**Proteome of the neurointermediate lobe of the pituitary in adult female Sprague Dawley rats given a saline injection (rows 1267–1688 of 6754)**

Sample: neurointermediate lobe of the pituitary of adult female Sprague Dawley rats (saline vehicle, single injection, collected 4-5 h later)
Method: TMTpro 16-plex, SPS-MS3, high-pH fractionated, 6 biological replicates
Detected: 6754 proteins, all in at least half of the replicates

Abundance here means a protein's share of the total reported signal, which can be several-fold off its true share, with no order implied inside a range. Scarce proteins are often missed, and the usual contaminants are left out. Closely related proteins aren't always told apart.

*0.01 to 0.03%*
Abcc1 (Multidrug resistance-associated protein 1); Abcf1 (ATP-binding cassette sub-family F member 1); Abraxas2 (Abraxas 2, BRISC complex subunit); Acadl (Long-chain specific acyl-CoA dehydrogenase, mitochondrial); Acox1 (Peroxisomal acyl-coenzyme A oxidase 1); Acsf2 (Medium-chain acyl-CoA ligase ACSF2, mitochondrial); Acsl3 (Fatty acid CoA ligase Acsl3); Actr10 (Actin-related protein 10); Adrm1 (Proteasomal ubiquitin receptor ADRM1); Adsl (Adenylosuccinate lyase); Adssl1 (Adenylosuccinate synthetase isozyme 1); Ahsa1 (Activator of Hsp90 ATPase activity 1); Aimp1 (Aminoacyl tRNA synthetase complex-interacting multifunctional protein 1); Aip (AH receptor-interacting protein); Ak2 (Adenylate kinase 2, mitochondrial); Ak3 (GTP:AMP phosphotransferase AK3, mitochondrial); Akt1 (RAC-alpha serine/threonine-protein kinase); Aldh1b1 (Aldehyde dehydrogenase X, mitochondrial); Alkal2 (ALK and LTK ligand 2); Anxa4 (Annexin); Ap2s1 (AP-2 complex subunit sigma); Apex1 (DNA repair nuclease/redox regulator APEX1); Apoe (Apolipoprotein E); App (Amyloid-beta precursor protein); Aprt (Adenine phosphoribosyltransferase); Arfgap1 (ADP-ribosylation factor GTPase-activating protein 1); Arfgef2 (Brefeldin A-inhibited guanine nucleotide-exchange protein 2); Arfip1 (Arfaptin-1); Arid1a (AT-rich interaction domain 1A).
Arl1 (ADP-ribosylation factor-like protein 1); Arl2 (ADP-ribosylation factor-like protein 2); Armc10 (Armadillo repeat-containing protein 10); Armc6 (Armadillo repeat containing 6); Arpc1a (Actin-related protein 2/3 complex subunit 1A); Arrb1 (Beta-arrestin-1); Asap2 (ArfGAP with SH3 domain, ankyrin repeat and PH domain 2); Atg3 (Ubiquitin-like-conjugating enzyme ATG3); Atl1 (Atlastin-1); Atp2b2 (Plasma membrane calcium-transporting ATPase 2); Atp5pf (ATP synthase peripheral stalk subunit F6, mitochondrial); Atp6ap1 (V-type proton ATPase subunit S1); Atp6v1f (V-type proton ATPase subunit F); Atxn10 (Ataxin-10); Bag6 (Large proline-rich protein BAG6); Bgn (Biglycan); Bmerb1 (bMERB domain-containing protein 1); Brox (BRO1 domain-containing protein BROX); C1qbp (Complement component 1 Q subcomponent-binding protein, mitochondrial); C2 (Complement C2); C8a (Complement C8 alpha chain); Cab39 (Calcium-binding protein 39); Cadm1 (Cell adhesion molecule 1); Cadm2 (Cell adhesion molecule 2); Cadm3 (Cell adhesion molecule 3); Camsap3 (Calmodulin-regulated spectrin-associated protein family, member 3); Capn1 (Calpain-1 catalytic subunit); Capza1 (F-actin-capping protein subunit alpha-1); Capza2 (F-actin-capping protein subunit alpha-2).
Cavin2 (Caveolae-associated protein 2); Cbx1 (Chromobox 1); Cbx5 (Cbx5 protein); Cc2d1a (Coiled-coil and C2 domain-containing protein 1A); Cc2d1b (Coiled-coil and C2 domain-containing protein 1B); Ccdc91 (Coiled-coil domain-containing protein 91); Ccdc93 (Coiled-coil domain-containing protein 93); Cd47 (Leukocyte surface antigen CD47); Cdc5l (Cell division cycle 5-like protein); Cdh13 (Cadherin-13); Cdk5 (Cyclin-dependent kinase 5); Cdv3 (Protein CDV3 homolog); Cep192 (Centrosomal protein 192); Ces1c (Carboxylic ester hydrolase); Chl1 (Cell adhesion molecule L1-like); Chmp5 (Charged multivesicular body protein 5); Clcc1 (Chloride channel CLIC-like protein 1); Clic6 (Chloride intracellular channel protein 6); Clint1 (Clathrin interactor 1); Clpp (ATP-dependent Clp protease proteolytic subunit); Clstn1 (Calsyntenin-1); Clstn3 (Calsyntenin-3); Clta (Clathrin light chain); Cltb (Clathrin light chain B); Cluh (Clustered mitochondria protein homolog); Cmbl (Carboxymethylenebutenolidase homolog); Cnn1 (Calponin-1); Cnn3 (Calponin-3); Cnnm3 (Cyclin and CBS domain divalent metal cation transport mediator 3).
Coasy (Coenzyme A synthase); Comt (Catechol O-methyltransferase); Cope (COPI coat complex subunit epsilon); Copg2 (Coatomer subunit gamma); Coro1a (Coronin-1A); Cox5b (Cytochrome c oxidase subunit 5B, mitochondrial); Cpsf6 (Cleavage and polyadenylation specificity factor subunit 6); Cpt2 (Carnitine O-palmitoyltransferase 2, mitochondrial); Crkl (Crk-like protein); Cryz (Quinone oxidoreductase); Csad (Cysteine sulfinic acid decarboxylase); Csnk2b (Casein kinase II subunit beta); Ctbp1 (C-terminal-binding protein 1); Ctsb (Cathepsin B); Ctsl (Procathepsin L); Cul2 (Cullin 2); Cyb5r1 (NADH-cytochrome b5 reductase 1); Cyb5r3 (NADH-cytochrome b5 reductase 3); Dbnl (Drebrin-like protein); Dclk2 (Serine/threonine-protein kinase DCLK2); Dctn3 (Dynactin subunit 3); Ddah2 (Putative hydrolase DDAH2); Ddost (Dolichyl-diphosphooligosaccharide--protein glycosyltransferase 48 kDa subunit); Dlg1 (Disks large homolog 1); Dmtn (Dematin actin-binding protein); Dnaja1 (DnaJ homolog subfamily A member 1); Dnaja4 (DnaJ (Hsp40) homolog, subfamily A, member 4); Dnajb11 (DnaJ homolog subfamily B member 11); Dnajc5 (DnaJ homolog subfamily C member 5).
Dnajc6 (DnaJ heat shock protein family (Hsp40) member C6); Dnajc7 (DnaJ heat shock protein family (Hsp40) member C7); Dnm3 (Dynamin-3); Dnpep (Aspartyl aminopeptidase); Dync1i1 (Cytoplasmic dynein 1 intermediate chain 1); Dync2h1 (Cytoplasmic dynein 2 heavy chain 1); Echs1 (Enoyl-CoA hydratase, mitochondrial); Eci1 (Enoyl-CoA delta isomerase 1, mitochondrial); Eefsec (Eefsec protein); Efhd2 (EF-hand domain-containing protein D2); Efl1 (Elongation factor-like GTPase 1); Ehbp1 (EH domain-binding protein 1); Ehd2 (EH domain-containing protein 2); Eif2a (Eukaryotic translation initiation factor 2A); Eif2ak2 (Interferon-induced, double-stranded RNA-activated protein kinase); Eif2s3y (Eukaryotic translation initiation factor 2 subunit 3, Y-linked); Eif3f (Eukaryotic translation initiation factor 3 subunit F); Eif4a2 (Eukaryotic initiation factor 4A-II); Elmo2 (Engulfment and cell motility 2); Elob (Elongin-B); Emc1 (ER membrane protein complex subunit 1); Eml2 (Echinoderm microtubule-associated protein-like 2); Eml4 (EMAP-like 4); Eps15 (Epidermal growth factor receptor pathway substrate 15); Ergic1 (Endoplasmic reticulum-golgi intermediate compartment 1); Erp29 (Endoplasmic reticulum resident protein 29); Ewsr1 (EWS RNA-binding protein 1); Faf1 (FAS-associated factor 1); Fahd2a (Fumarylacetoacetate hydrolase domain-containing 2A).
Fam120b (Family with sequence similarity 120B); Fam98b (Family with sequence similarity 98, member B); Farp1 (FERM, ARHGEF and pleckstrin domain-containing protein 1); Fech (Ferrochelatase); Fhl1 (Four and a half LIM domains protein 1); Fkbp15 (FKBP prolyl isomerase family member 15); Fkbp2 (Peptidylprolyl isomerase); Fkbp3 (FKBP prolyl isomerase 3); Fryl (FRY-like transcription coactivator); Fsd1 (Fibronectin type 3 and SPRY domain-containing protein); Fubp1 (Far upstream element-binding protein 1); G3bp2 (G3BP stress granule assembly factor 2); G6pc1 (Amine oxidase); Gak (Cyclin-G-associated kinase); Galm (Galactose mutarotase); Gcsh (Glycine cleavage system H protein, mitochondrial); Get3 (ATPase Get3); Gfap (Glial fibrillary acidic protein); Glb1 (Beta-galactosidase); Gnb2 (Guanine nucleotide-binding protein G(I)/G(S)/G(T) subunit beta-2); Gnl1 (Guanine nucleotide-binding protein-like 1); Golm2 (Golgi membrane protein 2); Gorasp2 (Golgi reassembly-stacking protein 2); Gpd1l (Glycerol-3-phosphate dehydrogenase); Gss (Glutathione synthetase); Gsta4 (Glutathione S-transferase alpha-4); Gucy1a1 (Guanylate cyclase soluble subunit alpha-1); Gys1 (Glycogen [starch] synthase, muscle); H1f2 (H1.2 linker histone, cluster member).
H2afy2 (Core histone macro-H2A); Hadh (Hydroxyacyl-coenzyme A dehydrogenase, mitochondrial); Hbs1l (HBS1-like protein); Hdac1 (Histone deacetylase 1); Hectd4 (HECT domain E3 ubiquitin protein ligase 4); Hgs (Hepatocyte growth factor-regulated tyrosine kinase substrate); Hibch (3-hydroxyisobutyryl-CoA hydrolase, mitochondrial); Hp1bp3 (Heterochromatin protein 1-binding protein 3); Hs1bp3 (HCLS1-binding protein 3); Hsd17b12 (Very-long-chain 3-oxoacyl-CoA reductase); Hsdl1 (Inactive hydroxysteroid dehydrogenase-like protein 1); Hspa2 (Heat shock-related 70 kDa protein 2); Igh-1a (Ig gamma-2B chain C region); Ik (Protein Red); Il27ra (Paralemmin 3); Impa1 (Inositol-1-monophosphatase); Itga2 (Integrin subunit alpha 2); Itga6 (Integrin subunit alpha 6); Itih3 (Inter-alpha-trypsin inhibitor heavy chain H3); Itih5 (Inter-alpha-trypsin inhibitor heavy chain 5); Itpr1 (Inositol 1,4,5-trisphosphate receptor type 1); Ivd (Isovaleryl-CoA dehydrogenase, mitochondrial); Jup (Junction plakoglobin); Khdrbs1 (KH domain-containing, RNA-binding, signal transduction-associated protein 1); Kif2a (Kinesin-like protein); Kif3b (Kinesin-like protein); Lactb2 (Endoribonuclease LACTB2); Lamp1 (Lysosome-associated membrane glycoprotein 1); Lancl1 (Glutathione S-transferase LANCL1).
Lgi1 (Leucine-rich glioma-inactivated protein 1); Lims1 (LIM zinc finger domain-containing 1); LOC100911485 (Mitofusin-2); LOC120093525 (Myosin light chain 6B); LOC684270 (Similar to isochorismatase domain-containing 2); Ltn1 (E3 ubiquitin-protein ligase listerin); Luc7l3 (LUC7-like 3 pre-mRNA-splicing factor); Lztfl1 (Leucine zipper transcription factor-like protein 1); Map1s (Microtubule-associated protein 1S); Map2k6 (Mitogen-activated protein kinase kinase 6); Mapk8ip3 (C-Jun-amino-terminal kinase-interacting protein 3); Mark3 (Non-specific serine/threonine protein kinase); Mat2a (RCG56483, isoform CRA_b); Mbnl1 (Muscleblind-like-splicing regulator 1); Mcu (Mitochondrial calcium uniporter); Mettl7a (Methyltransferase like 7A, isoform CRA_b); Mia2 (MIA SH3 domain ER export factor 2); Mpst (3-mercaptopyruvate sulfurtransferase); Mt-nd5 (NADH-ubiquinone oxidoreductase chain 5); Mtch1 (Mitochondrial carrier 1); Mtr (Methionine synthase); Mydgf (Myeloid-derived growth factor); Myl9 (Myl9 protein); Naa15 (N(alpha)-acetyltransferase 15, NatA auxiliary subunit); Nasp (Nuclear autoantigenic sperm protein); Naxe (NAD(P)H-hydrate epimerase); Nbas (NBAS subunit of NRZ tethering complex); Nck1 (Cytoplasmic protein); Ndufa2 (NADH:ubiquinone oxidoreductase subunit A2).
Ndufa4 (NDUFA4, mitochondrial complex-associated); Ndufa8 (NADH dehydrogenase [ubiquinone] 1 alpha subcomplex subunit 8); Ndufaf1 (Complex I intermediate-associated protein 30, mitochondrial); Ndufc2 (NADH dehydrogenase [ubiquinone] 1 subunit C2); Ndufs3 (NADH dehydrogenase [ubiquinone] iron-sulfur protein 3, mitochondrial); Ndufv2 (NADH dehydrogenase [ubiquinone] flavoprotein 2, mitochondrial); Nefl (Neurofilament light polypeptide); Niban2 (Protein Niban 2); Nmt1 (Glycylpeptide N-tetradecanoyltransferase 1); Nt5c2 (Cytosolic purine 5'-nucleotidase); Nt5dc2 (5'-nucleotidase domain-containing protein 2); Nub1 (Negative regulator of ubiquitin-like proteins 1); Nudt10 (Nudix hydrolase 10); Nup155 (Nuclear pore complex protein Nup155); Nup98 (Nuclear pore complex protein Nup98-Nup96); Oat (Ornithine aminotransferase, mitochondrial); Odr4 (Odr-4 GPCR localization factor homolog); Olfm3 (Noelin-3); Oplah (5-oxoprolinase); Os9 (Protein OS-9); Oscp1 (Protein OSCP1); Ostf1 (Osteoclast-stimulating factor 1); Pabpc4 (Polyadenylate-binding protein); Pacsin2 (Protein kinase C and casein kinase substrate in neurons 2 protein); Pank4 (4'-phosphopantetheine phosphatase); Parp14 (Poly [ADP-ribose] polymerase); Parva (Alpha-parvin); Pcm1 (Pericentriolar material 1); Pcna (Proliferating cell nuclear antigen).
Pcyt2 (Ethanolamine-phosphate cytidylyltransferase); Pdcd5 (Programmed cell death 5); Pfdn5 (Prefoldin subunit 5); Pfkfb2 (6-phosphofructo-2-kinase/fructose-2,6-bisphosphatase 2); Pgap1 (GPI inositol-deacylase); Phgdh (D-3-phosphoglycerate dehydrogenase); Pi4ka (1-phosphatidylinositol 4-kinase); Pitrm1 (Presequence protease, mitochondrial); Plin2 (Perilipin); Plod1 (Procollagen-lysine 5-dioxygenase); Pls1 (Plastin 1); Plvap (Plasmalemma vesicle-associated protein); Pnma8b (PNMA family member 8B); Pofut1 (GDP-fucose protein O-fucosyltransferase 1); Polr2a (RNA polymerase II subunit A); Ppfia3 (Liprin-alpha-3); Ppm1g (Protein phosphatase 1G); Ppp1r9a (Neurabin-1); Ppp1r9b (Neurabin-2); Ppp2r5e (Protein phosphatase 2 regulatory subunit B', epsilon); Ppp3r1 (Calcineurin subunit B type 1); Ppp6r3 (Protein phosphatase 6, regulatory subunit 3); Ppt1 (Palmitoyl-protein thioesterase 1); Prdx3 (Thioredoxin-dependent peroxide reductase, mitochondrial); Prkaa1 (5'-AMP-activated protein kinase catalytic subunit alpha-1); Prkcb (Protein kinase C beta type); Prpf40a (Pre-mRNA-processing factor 40 homolog A); Prpf6 (Pre-mRNA-processing factor 6); Psmb5 (Proteasome subunit beta).
Psmd5 (26S proteasome non-ATPase regulatory subunit 5); Ptges2 (Prostaglandin E synthase 2); Ptgfrn (Prostaglandin F2 receptor negative regulator); Ptgr2 (Prostaglandin reductase 2); Ptpn6 (Tyrosine-protein phosphatase non-receptor type 6); Ptpn9 (Tyrosine-protein phosphatase non-receptor type 9); Purb (Transcriptional activator protein Pur-beta); Pygl (Glycogen phosphorylase, liver form); Rab21 (Ras-related protein Rab-21); Rab27b (Ras-related protein Rab-27B); Rab35 (Ras-related protein Rab-35); Rab3gap1 (Rab3 GTPase-activating protein catalytic subunit); Rab5c (RAB5C, member RAS oncogene family); Rab6a (Ras-related protein Rab-6A); Rad23b (UV excision repair protein RAD23 homolog B); Ranbp6 (RAN-binding protein 6); Rap1a (Ras-related protein Rap-1A); Rap1gap (Rap1 GTPase-activating protein); Rbbp7 (Histone-binding protein RBBP7); Rbks (Ribokinase); Rbm12 (RCG37481, isoform CRA_a); Rbm14 (RCG48334, isoform CRA_e); Rnf20 (E3 ubiquitin protein ligase); Rock1 (Rho-associated protein kinase); Rpl18a (Large ribosomal subunit protein eL20); Rpl19 (Large ribosomal subunit protein eL19); Rpl23 (Large ribosomal subunit protein uL14); Rpl27a (Large ribosomal subunit protein uL15); Rplp1 (Large ribosomal subunit protein P1).
Rps11 (Small ribosomal subunit protein uS17); Rps23 (Small ribosomal subunit protein uS12); Rps24 (40S ribosomal protein S24); Rptor (Regulatory-associated protein of MTOR, complex 1); Rufy3 (Protein RUFY3); S100a11 (Protein S100-A11); Samhd1 (Deoxynucleoside triphosphate triphosphohydrolase SAMHD1); Sardh (Sarcosine dehydrogenase, mitochondrial); Sars (Serine--tRNA ligase); Sart3 (Spliceosome-associated factor 3, U4/U6 recycling protein); Sccpdh (Saccharopine dehydrogenase-like oxidoreductase); Scrib (Scribble planar cell polarity protein); Sec22b (Vesicle-trafficking protein SEC22b); Sec63 (SEC63 homolog, protein translocation regulator); Septin2 (Septin-2); Serpina6 (Corticosteroid-binding globulin); Serpinb9; Serpinf1 (Serpin family F member 1); Serpini1 (Neuroserpin); Sgip1 (SH3-containing GRB2-like protein 3-interacting protein 1); Sgta (Small glutamine-rich tetratricopeptide repeat-containing protein alpha); Sh3gl1 (Endophilin-A2); Sin3a (SIN3 transcription regulator family member A); Slc17a6 (Vesicular glutamate transporter 2); Slc25a5 (ADP/ATP translocase 2); Slc2a13 (Proton myo-inositol cotransporter); Slc8a2 (Solute carrier family 8 member A2); Slit1 (Slit homolog 1 protein); Sltm (SAFB-like, transcription modulator).
Smu1 (WD40 repeat-containing protein SMU1); Sncg (Gamma-synuclein); Snrnp70 (U1 small nuclear ribonucleoprotein 70 kDa); Snx1 (Sorting nexin-1); Snx30 (Sorting nexin-30); Soga3 (SOGA family member 3); Spart (Spartin); Spock1 (Sparc/osteonectin, cwcv and kazal-like domains proteoglycan 1); Spon1 (Spondin-1); Stk24 (Serine/threonine-protein kinase 24); Stk3 (Non-specific serine/threonine protein kinase); Stoml2 (Stomatin-like protein 2, mitochondrial); Stx1a (Syntaxin-1A); Stxbp2 (Syntaxin-binding protein 2); Taf15 (TATA-box-binding protein-associated factor 15); Tbc1d10b (TBC1 domain family, member 10b); Tbl2 (RCG21429, isoform CRA_b); Tceal5 (RCG20041, isoform CRA_a); Tcp11l1 (Similar to RIKEN cDNA C130096D04 gene (Predicted)); Tenm4 (Teneurin transmembrane protein 4); Tfg (TRK-fused gene protein); Th (Tyrosine 3-monooxygenase); Thbs1 (Thrombospondin 1); Thnsl2 (Threonine synthase-like 2); Thsd7a (Thrombospondin type 1 domain-containing 7A); Tkfc (Triokinase/FMN cyclase); Tll1 (Metalloendopeptidase); Tm9sf2 (Transmembrane 9 superfamily member 2); Tm9sf3 (Transmembrane 9 superfamily member).
Tmod2 (Tropomodulin-2); Tmod3 (RCG25684, isoform CRA_a); Tnpo2 (Transportin 2); Tollip (Toll-interacting protein); Tor1aip1 (Torsin-1A-interacting protein 1); Tpd52 (Tumor protein D52); Tpd52l2 (Tumor protein D54); Trappc8 (Trafficking protein particle complex subunit 8); Trim2 (Tripartite motif-containing protein 2); Trip12 (E3 ubiquitin-protein ligase TRIP12); Trnt1 (tRNA nucleotidyl transferase 1); Tsg101 (Tumor susceptibility gene 101 protein); Tspan6 (Tetraspanin); Tst (Thiosulfate sulfurtransferase); Tubb6 (Tubulin beta chain); Txndc5 (Thioredoxin domain-containing 5); U2af2 (U2 small nuclear RNA auxiliary factor 2); Ube2l3 (Ube2l3 protein); Ube4b (Ubiquitination factor E4B); Ubfd1 (Similar to D7Wsu128e protein); Ubqln2 (Ubiquilin 2); Uchl5 (Ubiquitin carboxyl-terminal hydrolase); Ufc1 (Ubiquitin-fold modifier-conjugating enzyme 1); Uqcrb (Cytochrome b-c1 complex subunit 7); Uqcrc1 (Cytochrome b-c1 complex subunit 1, mitochondrial); Uqcrfs1 (Cytochrome b-c1 complex subunit Rieske, mitochondrial); Usp24 (Ubiquitin-specific peptidase 24); Vapb (Vesicle-associated membrane protein-associated protein B); Vps11 (Vacuolar protein sorting-associated protein 11 homolog).
Vps41 (VPS41 subunit of HOPS complex); Vps45 (Vacuolar protein sorting-associated protein 45); Vps50 (Syndetin); Vps53 (VPS53 subunit of GARP complex); Wars (Tryptophan--tRNA ligase, cytoplasmic); Wbp2 (WW domain-binding protein 2); Wdr19 (WD repeat domain 19); Wdr37 (WD repeat domain 37); Wdr54 (WD repeat domain 54); Wfs1 (Wolfram syndrome 1 homolog (Human)); Wnk1 (Non-specific serine/threonine protein kinase); Wnk2 (Non-specific serine/threonine protein kinase); Xrcc6 (X-ray repair cross-complementing 6); Ywhab (14-3-3 protein beta/alpha); Zfp512 (Zinc finger protein 512); Zfr (Zinc finger RNA-binding protein).